## Nuclease and high-salt extracted fraction of mouse Ba/F3 cells expressing FLT3-ITD in the tyrosine kinase domain (1 to 338 of 5071)

Mouse Ba/F3 pro-B cells expressing FLT3 with an internal tandem duplication in its tyrosine kinase domain were left untreated and fractionated by sequential extraction. After the cytosolic and detergent-soluble organelle fractions had been removed, the residue was digested with benzonase nuclease in high salt. This releases chromatin-bound proteins into the fifth fraction.

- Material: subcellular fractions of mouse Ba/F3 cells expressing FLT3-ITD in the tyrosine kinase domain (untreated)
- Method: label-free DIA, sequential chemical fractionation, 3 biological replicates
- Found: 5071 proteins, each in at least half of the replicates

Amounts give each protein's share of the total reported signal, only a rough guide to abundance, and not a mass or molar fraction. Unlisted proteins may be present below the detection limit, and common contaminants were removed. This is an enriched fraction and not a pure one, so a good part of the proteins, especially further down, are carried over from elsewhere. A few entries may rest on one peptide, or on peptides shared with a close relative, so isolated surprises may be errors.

Hist4h4: 220000 ppm; Hist1h1b: 24000 ppm; Hnrnpa2b1 (Heterogeneous nuclear ribonucleoproteins A2/B1): 21000 ppm; Hnrnpa1 (Heterogeneous nuclear ribonucleoprotein A1): 20000 ppm; Hist1h1e: 19000 ppm; Npm1 (Nucleophosmin): 11000 ppm; Hnrnpab (Heterogeneous nuclear ribonucleoprotein A/B): 9300 ppm; Atp5f1b (ATP synthase F(1) complex catalytic subunit beta, mitochondrial): 9300 ppm; Slc25a5 (ADP/ATP translocase 2): 7800 ppm; Ncl (Nucleolin): 7300 ppm; Srsf7 (Serine/arginine-rich splicing factor 7): 7300 ppm; Hnrnpa0 (Heterogeneous nuclear ribonucleoprotein A0): 7100 ppm; Hist1h1c: 6600 ppm; Hnrnpu (Heterogeneous nuclear ribonucleoprotein U): 6400 ppm; H2afy: 6100 ppm; Eef1a1 (Elongation factor 1-alpha 1): 5800 ppm; Hnrnpd (Heterogeneous nuclear ribonucleoprotein D0): 5700 ppm; Mdh2 (Malate dehydrogenase, mitochondrial): 4800 ppm; Hnrnpk (Heterogeneous nuclear ribonucleoprotein K): 4300 ppm; H1f0: 4300 ppm; Hnrnpc (Heterogeneous nuclear ribonucleoproteins C1/C2): 4000 ppm; Hnrnpl (Heterogeneous nuclear ribonucleoprotein L): 3900 ppm; Hist1h1a: 3800 ppm; Srsf1 (Serine/arginine-rich splicing factor 1): 3700 ppm; Hspa8 (Heat shock cognate 71 kDa protein): 3500 ppm; Ptbp1 (Polypyrimidine tract-binding protein 1): 3300 ppm; Mybbp1a (Myb-binding protein 1A): 3200 ppm.
Rpl14 (Large ribosomal subunit protein eL14): 3000 ppm; Srsf3 (Serine/arginine-rich splicing factor 3): 3000 ppm; Rpsa (Small ribosomal subunit protein uS2): 2900 ppm; Ddx5 (Probable ATP-dependent RNA helicase DDX5): 2900 ppm; Hnrnpm (Heterogeneous nuclear ribonucleoprotein M): 2900 ppm; Rpl4 (Large ribosomal subunit protein uL4): 2800 ppm; Fbll1 (RNA 2'-O-methyltransferase FBLL1): 2800 ppm; Rpl27a (Large ribosomal subunit protein uL15): 2700 ppm; Rpl7a (Large ribosomal subunit protein eL8): 2700 ppm; Nolc1 (Nucleolar and coiled-body phosphoprotein 1): 2500 ppm; Elavl1 (ELAV-like protein 1): 2500 ppm; Rsl1d1 (Ribosomal L1 domain-containing protein 1): 2500 ppm; Hp1bp3 (Heterochromatin protein 1-binding protein 3): 2400 ppm; Snrpd2 (Small nuclear ribonucleoprotein Sm D2): 2400 ppm; Rpl27 (Large ribosomal subunit protein eL27): 2300 ppm; Dhx9 (ATP-dependent RNA helicase A): 2300 ppm; Snu13 (NHP2-like protein 1): 2300 ppm; Lrrc59 (Leucine-rich repeat-containing protein 59): 2300 ppm; Tardbp (TAR DNA-binding protein 43): 2200 ppm; Hsd17b10 (3-hydroxyacyl-CoA dehydrogenase type-2): 2200 ppm; Shmt2 (Serine hydroxymethyltransferase, mitochondrial): 2200 ppm; Ddx21 (Nucleolar RNA helicase 2): 2100 ppm; Rpl18 (Large ribosomal subunit protein eL18): 2100 ppm; Top1 (DNA topoisomerase 1): 2100 ppm; Hist2h2ab: 2100 ppm; Rbm39 (RNA-binding protein 39): 2000 ppm; Ppib (Peptidyl-prolyl cis-trans isomerase B): 2000 ppm.
Tmpo: 1900 ppm; Rplp2 (Large ribosomal subunit protein P2): 1900 ppm; Rps13 (Small ribosomal subunit protein uS15): 1800 ppm; Hmgb2 (High mobility group protein B2): 1800 ppm; Rpl26 (Large ribosomal subunit protein uL24): 1800 ppm; Rps14 (Small ribosomal subunit protein uS11): 1800 ppm; Tra2b (Transformer-2 protein homolog beta): 1800 ppm; U2af2 (Splicing factor U2AF 65 kDa subunit): 1700 ppm; Hmga1 (High mobility group protein HMG-I/HMG-Y): 1700 ppm; Rbm3 (RNA-binding protein 3): 1700 ppm; Ddost (Dolichyl-diphosphooligosaccharide--protein glycosyltransferase 48 kDa subunit): 1700 ppm; Hnrnpdl (Heterogeneous nuclear ribonucleoprotein D-like): 1600 ppm; Rcc2 (Protein RCC2): 1600 ppm; Ddx39b (Spliceosome RNA helicase Ddx39b): 1600 ppm; Rps3 (Small ribosomal subunit protein uS3): 1600 ppm; Snrpd3 (Small nuclear ribonucleoprotein Sm D3): 1600 ppm; Dek (Protein DEK): 1500 ppm; Rps8 (Small ribosomal subunit protein eS8): 1500 ppm; Rps25 (Small ribosomal subunit protein eS25): 1500 ppm; Npm3 (Nucleoplasmin-3): 1500 ppm; Fbl (rRNA 2'-O-methyltransferase fibrillarin): 1500 ppm; Rcc1 (Regulator of chromosome condensation): 1400 ppm; Srsf2 (Serine/arginine-rich splicing factor 2): 1400 ppm; Top2a (DNA topoisomerase 2-alpha): 1400 ppm; Sf3b3 (Splicing factor 3B subunit 3): 1400 ppm; Ddx39a (ATP-dependent RNA helicase DDX39A): 1400 ppm; Lbr (Delta(14)-sterol reductase LBR): 1400 ppm.
Rpl31 (Large ribosomal subunit protein eL31): 1400 ppm; Snrpg (Small nuclear ribonucleoprotein G): 1400 ppm; Snrnp70 (U1 small nuclear ribonucleoprotein 70 kDa): 1400 ppm; Hist1h1d: 1400 ppm; Alyref (THO complex subunit 4): 1400 ppm; Syncrip (Heterogeneous nuclear ribonucleoprotein Q): 1300 ppm; Rps9 (Small ribosomal subunit protein uS4): 1300 ppm; Vapa (Vesicle-associated membrane protein-associated protein A): 1300 ppm; Aldoa (Fructose-bisphosphate aldolase A): 1300 ppm; Rpl5 (Large ribosomal subunit protein uL18): 1300 ppm; Mthfd1l (Monofunctional C1-tetrahydrofolate synthase, mitochondrial): 1300 ppm; Rack1 (Small ribosomal subunit protein RACK1): 1300 ppm; Rnps1 (RNA-binding protein with serine-rich domain 1): 1300 ppm; Mogs (Mannosyl-oligosaccharide glucosidase): 1300 ppm; Atp5mg (ATP synthase F(0) complex subunit g, mitochondrial): 1300 ppm; Rpl23 (Large ribosomal subunit protein uL14): 1300 ppm; Rps6 (Small ribosomal subunit protein eS6): 1300 ppm; Rbm14 (RNA-binding protein 14): 1300 ppm; Rpl6 (Large ribosomal subunit protein eL6): 1300 ppm; Rpn1 (Dolichyl-diphosphooligosaccharide--protein glycosyltransferase subunit 1): 1300 ppm; Sfpq (Splicing factor, proline- and glutamine-rich): 1300 ppm; Hnrnph1 (Heterogeneous nuclear ribonucleoprotein H): 1300 ppm; Dkc1 (H/ACA ribonucleoprotein complex subunit DKC1): 1300 ppm; Fam162a (Protein FAM162A): 1200 ppm; Rps3a (Small ribosomal subunit protein eS1): 1200 ppm; Matr3 (Matrin-3): 1200 ppm; Rpl12 (Large ribosomal subunit protein uL11): 1200 ppm.
Rpl13 (Large ribosomal subunit protein eL13): 1200 ppm; Sf3b1 (Splicing factor 3B subunit 1): 1200 ppm; Rpl8 (Large ribosomal subunit protein uL2): 1200 ppm; Rpl21 (Large ribosomal subunit protein eL21): 1200 ppm; Fau (Ubiquitin-like FUBI-ribosomal protein eS30 fusion protein): 1200 ppm; Mocs3 (Adenylyltransferase and sulfurtransferase MOCS3): 1200 ppm; Rps15a (Small ribosomal subunit protein uS8): 1200 ppm; Rpl10 (Large ribosomal subunit protein uL16): 1200 ppm; Rps28 (Small ribosomal subunit protein eS28): 1200 ppm; Ssr1 (Translocon-associated protein subunit alpha): 1200 ppm; Rpl7 (Large ribosomal subunit protein uL30): 1200 ppm; Rps11 (Small ribosomal subunit protein uS17): 1100 ppm; Hnrnpf (Heterogeneous nuclear ribonucleoprotein F): 1100 ppm; Rpl10a (Large ribosomal subunit protein uL1): 1100 ppm; Acin1 (Apoptotic chromatin condensation inducer in the nucleus): 1100 ppm; Rpl15 (Large ribosomal subunit protein eL15): 1100 ppm; Banf1 (Barrier-to-autointegration factor): 1000 ppm; Sec61g (Protein transport protein Sec61 subunit gamma): 1000 ppm; Tra2a (Transformer-2 protein homolog alpha): 1000 ppm; Sarnp (SAP domain-containing ribonucleoprotein): 1000 ppm; Snrpe (Small nuclear ribonucleoprotein E): 990 ppm; Hnrnpul2 (Heterogeneous nuclear ribonucleoprotein U-like protein 2): 990 ppm; Mcm2 (DNA replication licensing factor MCM2): 980 ppm; Prpf19 (Pre-mRNA-processing factor 19): 980 ppm; Mcm5 (DNA replication licensing factor MCM5): 970 ppm; Rpn2 (Dolichyl-diphosphooligosaccharide--protein glycosyltransferase subunit 2): 970 ppm; Rpl3 (Large ribosomal subunit protein uL3): 970 ppm.
Fus (RNA-binding protein FUS): 960 ppm; Srrm2 (Serine/arginine repetitive matrix protein 2): 950 ppm; H2afx: 940 ppm; Map3k19 (Mitogen-activated protein kinase kinase kinase 19): 930 ppm; Glud1 (Glutamate dehydrogenase 1, mitochondrial): 930 ppm; Rpl30 (Large ribosomal subunit protein eL30): 930 ppm; Rpl36 (Large ribosomal subunit protein eL36): 930 ppm; Ssb (Lupus La protein homolog): 920 ppm; Hsd17b12 (Very-long-chain 3-oxoacyl-CoA reductase): 910 ppm; Pcbp1 (Poly(rC)-binding protein 1): 910 ppm; Nono (Non-POU domain-containing octamer-binding protein): 900 ppm; Trim28 (Transcription intermediary factor 1-beta): 890 ppm; Rps17 (Small ribosomal subunit protein eS17): 890 ppm; Rps16 (Small ribosomal subunit protein uS9): 890 ppm; Vdac3 (Non-selective voltage-gated ion channel VDAC3): 880 ppm; Ilf3 (Interleukin enhancer-binding factor 3): 880 ppm; Mcm3 (DNA replication licensing factor MCM3): 880 ppm; Rplp0 (Large ribosomal subunit protein uL10): 870 ppm; Pcbp2 (Poly(rC)-binding protein 2): 870 ppm; Thrap3 (Thyroid hormone receptor-associated protein 3): 860 ppm; Hnrnpr: 850 ppm; Sf3b2 (Splicing factor 3B subunit 2): 850 ppm; Sub1 (Activated RNA polymerase II transcriptional coactivator p15): 840 ppm; Nop56 (Nucleolar protein 56): 840 ppm; Smarca5 (SWI/SNF-related matrix-associated actin-dependent regulator of chromatin subfamily A member 5): 840 ppm; Tubb5 (Tubulin beta-5 chain): 840 ppm; Rps23 (Small ribosomal subunit protein uS12): 840 ppm.
Rps5 (Small ribosomal subunit protein uS7): 840 ppm; Baz1b (Tyrosine-protein kinase BAZ1B): 840 ppm; Ilf2 (Interleukin enhancer-binding factor 2): 810 ppm; Rpl9 (Large ribosomal subunit protein uL6): 800 ppm; Rps20 (Small ribosomal subunit protein uS10): 800 ppm; Slc25a3 (Solute carrier family 25 member 3): 800 ppm; Prpf8 (Pre-mRNA-processing-splicing factor 8): 800 ppm; Rpl17 (Large ribosomal subunit protein uL22): 790 ppm; Erh (Enhancer of rudimentary homolog): 790 ppm; Mlec (Malectin): 790 ppm; Khdrbs1 (KH domain-containing, RNA-binding, signal transduction-associated protein 1): 790 ppm; Rps4x (Small ribosomal subunit protein eS4): 770 ppm; Rpl18a (Large ribosomal subunit protein eL20): 760 ppm; Rps26 (Small ribosomal subunit protein eS26): 750 ppm; Pa2g4 (Proliferation-associated protein 2G4): 750 ppm; Smu1 (WD40 repeat-containing protein SMU1): 750 ppm; Nhp2 (H/ACA ribonucleoprotein complex subunit 2): 740 ppm; Cs (Citrate synthase, mitochondrial): 730 ppm; Raly (RNA-binding protein Raly): 730 ppm; Snrpa1 (U2 small nuclear ribonucleoprotein A'): 720 ppm; Trcg1 (Taste receptor cell protein 1): 720 ppm, detected in 2 of 3; Rpl28 (Large ribosomal subunit protein eL28): 720 ppm; Mcm7 (DNA replication licensing factor MCM7): 720 ppm; Cycs (Cytochrome c, somatic): 710 ppm; Snrnp200 (U5 small nuclear ribonucleoprotein 200 kDa helicase): 710 ppm; Hspa9 (Stress-70 protein, mitochondrial): 700 ppm; Ddx47 (Probable ATP-dependent RNA helicase DDX47): 700 ppm.
Ppp1ca (Serine/threonine-protein phosphatase PP1-alpha catalytic subunit): 700 ppm; Snrpf (Small nuclear ribonucleoprotein F): 700 ppm; Cbx3 (Chromobox protein homolog 3): 700 ppm; Mcm4 (DNA replication licensing factor MCM4): 690 ppm; Gatad2a (Transcriptional repressor p66 alpha): 690 ppm; Pum3 (Pumilio homolog 3): 680 ppm; Lyar (Cell growth-regulating nucleolar protein): 680 ppm; Rpl23a (Large ribosomal subunit protein uL23): 670 ppm; Dnah7b: 670 ppm, detected in 2 of 3; Pdcd11 (Protein RRP5 homolog): 660 ppm; Eef1g (Elongation factor 1-gamma): 650 ppm; Slc25a4 (ADP/ATP translocase 1): 650 ppm; Eftud2 (116 kDa U5 small nuclear ribonucleoprotein component): 650 ppm; Sf1 (Splicing factor 1): 650 ppm; Asph (Aspartyl/asparaginyl beta-hydroxylase): 650 ppm; Rpl38 (Large ribosomal subunit protein eL38): 650 ppm; Glyr1 (Cytokine-like nuclear factor N-PAC): 650 ppm; Rpl24 (Large ribosomal subunit protein eL24): 650 ppm; Eif5a (Eukaryotic translation initiation factor 5A-1): 640 ppm; Nup93 (Nuclear pore complex protein Nup93): 640 ppm; Sap18 (Histone deacetylase complex subunit SAP18): 640 ppm; Pycr2 (Pyrroline-5-carboxylate reductase 2): 640 ppm; Rpl22 (Large ribosomal subunit protein eL22): 640 ppm; Vdac1 (Non-selective voltage-gated ion channel VDAC1): 640 ppm; Bclaf1 (Bcl-2-associated transcription factor 1): 630 ppm; Nop58 (Nucleolar protein 58): 630 ppm; Hspa5 (Endoplasmic reticulum chaperone BiP): 620 ppm.
Ssr4 (Translocon-associated protein subunit delta): 620 ppm; Rpl35a (Large ribosomal subunit protein eL33): 620 ppm; Nop2 (28S rRNA (cytosine-C(5))-methyltransferase): 620 ppm; Ndufa13 (NADH dehydrogenase [ubiquinone] 1 alpha subcomplex subunit 13): 620 ppm; Pdia3 (Protein disulfide-isomerase A3): 620 ppm; Rps19 (Small ribosomal subunit protein eS19): 620 ppm; Celf2 (CUGBP Elav-like family member 2): 620 ppm; Snrnp40 (U5 small nuclear ribonucleoprotein 40 kDa protein): 620 ppm; Idh2 (Isocitrate dehydrogenase [NADP], mitochondrial): 610 ppm; Chd4 (Chromodomain-helicase-DNA-binding protein 4): 610 ppm; Rpl19 (Large ribosomal subunit protein eL19): 600 ppm; Rpl35 (Large ribosomal subunit protein uL29): 590 ppm; Srsf11: 590 ppm; Stt3a (Dolichyl-diphosphooligosaccharide--protein glycosyltransferase subunit STT3A): 590 ppm; Slc25a11 (Mitochondrial 2-oxoglutarate/malate carrier protein): 590 ppm; Ssrp1 (FACT complex subunit SSRP1): 590 ppm; Ubtf (Nucleolar transcription factor 1): 590 ppm; Srsf6 (Serine/arginine-rich splicing factor 6): 590 ppm; Eef1d (Elongation factor 1-delta): 590 ppm; Hmgb1 (High mobility group protein B1): 590 ppm; Echs1 (Enoyl-CoA hydratase, mitochondrial): 580 ppm; Vdac2 (Non-selective voltage-gated ion channel VDAC2): 580 ppm; Rbbp4 (Histone-binding protein RBBP4): 580 ppm; Dazap1 (DAZ-associated protein 1): 580 ppm; Khsrp (Far upstream element-binding protein 2): 570 ppm; Snrpa (U1 small nuclear ribonucleoprotein A): 570 ppm; Skp1 (S-phase kinase-associated protein 1): 570 ppm.
Tagln2 (Transgelin-2): 570 ppm; Rps2 (Small ribosomal subunit protein uS5): 560 ppm; Pdia6 (Protein disulfide-isomerase A6): 560 ppm; Aldh18a1 (Delta-1-pyrroline-5-carboxylate synthase): 560 ppm; Dld (Dihydrolipoyl dehydrogenase, mitochondrial): 560 ppm; Hsd17b4 (Peroxisomal multifunctional enzyme type 2): 550 ppm; Lsm3 (U6 snRNA-associated Sm-like protein LSm3): 550 ppm; Snrpc (U1 small nuclear ribonucleoprotein C): 550 ppm; Dhx15 (ATP-dependent RNA helicase DHX15): 540 ppm; Phb2 (Prohibitin-2): 540 ppm; Rttn (Rotatin): 540 ppm; Ddx17 (Probable ATP-dependent RNA helicase DDX17): 530 ppm; Znf706 (Zinc finger protein 706): 530 ppm; Srsf5 (Serine/arginine-rich splicing factor 5): 530 ppm; Dlst (Dihydrolipoyllysine-residue succinyltransferase component of 2-oxoglutarate dehydrogenase complex, mitochondrial): 520 ppm; Usp39 (Ubiquitin carboxyl-terminal hydrolase 39): 520 ppm; Hadhb (Trifunctional enzyme subunit beta, mitochondrial): 520 ppm; Cbx1 (Chromobox protein homolog 1): 510 ppm; Top2b (DNA topoisomerase 2-beta): 510 ppm; Cdca8 (Borealin): 510 ppm; Manf (Mesencephalic astrocyte-derived neurotrophic factor): 510 ppm; Rps21 (Small ribosomal subunit protein eS21): 510 ppm; Mrto4 (mRNA turnover protein 4 homolog): 500 ppm; Cept1 (Choline/ethanolaminephosphotransferase 1): 500 ppm; Snd1 (Staphylococcal nuclease domain-containing protein 1): 500 ppm; Rpl32 (Large ribosomal subunit protein eL32): 500 ppm; Rps10 (Small ribosomal subunit protein eS10): 490 ppm.
Mki67 (Proliferation marker protein Ki-67): 490 ppm; Numa1 (Nuclear mitotic apparatus protein 1): 490 ppm; Spcs3 (Signal peptidase complex subunit 3): 490 ppm; Mta2 (Metastasis-associated protein MTA2): 480 ppm; Mcm6 (DNA replication licensing factor MCM6): 480 ppm; Rps24 (Small ribosomal subunit protein eS24): 480 ppm; Rpl22l1 (Ribosomal protein eL22-like 1): 480 ppm; Tecr (Very-long-chain enoyl-CoA reductase): 470 ppm; Hsp90ab1 (Heat shock protein HSP 90-beta): 470 ppm; Puf60 (Poly(U)-binding-splicing factor PUF60): 470 ppm; Actl6a (Actin-like protein 6A): 470 ppm; Srsf9 (Serine/arginine-rich splicing factor 9): 470 ppm; Atp5md: 460 ppm; Cbwd1: 460 ppm; Ybx1 (Y-box-binding protein 1): 460 ppm; Nudt21 (Cleavage and polyadenylation specificity factor subunit 5): 460 ppm; Apex1 (DNA repair nuclease/redox regulator APEX1): 460 ppm; Lmnb1 (Lamin-B1): 450 ppm; Api5 (Apoptosis inhibitor 5): 450 ppm; Ostc (Oligosaccharyltransferase complex subunit OSTC): 450 ppm; Snrpd1 (Small nuclear ribonucleoprotein Sm D1): 450 ppm; Ctcf (Transcriptional repressor CTCF): 450 ppm; Kpnb1 (Importin subunit beta-1): 450 ppm; Rbpj (Recombining binding protein suppressor of hairless): 450 ppm; Padi4 (Protein-arginine deiminase type-4): 450 ppm; Ccar1 (Cell division cycle and apoptosis regulator protein 1): 450 ppm; Atp5f1e (ATP synthase F(1) complex subunit epsilon, mitochondrial): 440 ppm.
Tmco1 (Calcium load-activated calcium channel): 440 ppm; Slc25a1 (Tricarboxylate transport protein, mitochondrial): 440 ppm; Fubp1 (Far upstream element-binding protein 1): 440 ppm; Ptrh2 (Peptidyl-tRNA hydrolase 2, mitochondrial): 440 ppm; Acaa2 (3-ketoacyl-CoA thiolase, mitochondrial): 440 ppm; Tomm20 (Mitochondrial import receptor subunit TOM20 homolog): 440 ppm; Dnmt1 (DNA (cytosine-5)-methyltransferase 1): 440 ppm; Sf3a1 (Splicing factor 3A subunit 1): 430 ppm; Sf3a3 (Splicing factor 3A subunit 3): 430 ppm; U2af1 (Splicing factor U2AF 35 kDa subunit): 430 ppm; Mafg (Transcription factor MafG): 430 ppm; Naca: 430 ppm; Hells (Lymphocyte-specific helicase): 430 ppm; Bysl (Bystin): 430 ppm; Cbx5 (Chromobox protein homolog 5): 430 ppm; Smchd1 (Structural maintenance of chromosomes flexible hinge domain-containing protein 1): 430 ppm; Uqcrq (Cytochrome b-c1 complex subunit 8): 430 ppm; Tomm70 (Mitochondrial import receptor subunit TOM70): 430 ppm; Anp32b (Acidic leucine-rich nuclear phosphoprotein 32 family member B): 430 ppm; Hcfc1 (Host cell factor 1): 420 ppm; Canx (Calnexin): 420 ppm; Xrn2 (5'-3' exoribonuclease 2): 410 ppm; Srrt (Serrate RNA effector molecule homolog): 410 ppm; Mtdh (Protein LYRIC): 410 ppm; Gzmb (Granzyme B(G,H)): 410 ppm; Ddx42 (ATP-dependent RNA helicase DDX42): 410 ppm; Cebpe (CCAAT/enhancer-binding protein epsilon): 410 ppm.
Snrpb2 (U2 small nuclear ribonucleoprotein B''): 410 ppm; Hadha (Trifunctional enzyme subunit alpha, mitochondrial): 410 ppm; G3bp1 (Ras GTPase-activating protein-binding protein 1): 410 ppm; Prdx3 (Thioredoxin-dependent peroxide reductase, mitochondrial): 400 ppm; Smarcb1 (SWI/SNF-related matrix-associated actin-dependent regulator of chromatin subfamily B member 1): 400 ppm; Gar1 (H/ACA ribonucleoprotein complex subunit 1): 400 ppm; Rangap1 (Ran GTPase-activating protein 1): 400 ppm; Ewsr1 (RNA-binding protein EWS): 400 ppm; Cisd2 (CDGSH iron-sulfur domain-containing protein 2): 390 ppm; Ruvbl1 (RuvB-like 1): 390 ppm; Ermp1 (Endoplasmic reticulum metallopeptidase 1): 390 ppm; Smc3 (Structural maintenance of chromosomes protein 3): 390 ppm; Phf5a (PHD finger-like domain-containing protein 5A): 390 ppm; Atp5f1d (ATP synthase F(1) complex subunit delta, mitochondrial): 390 ppm.

Histone H4 and several linker H1 variants lead the list, followed by hnRNPs, splicing factors and nucleolar proteins such as nucleophosmin and nucleolin, as expected for chromatin and nuclear ribonucleoprotein. Some mitochondrial proteins, for example ATP synthase beta and Mdh2, also appear, reflecting imperfect separation between fractions.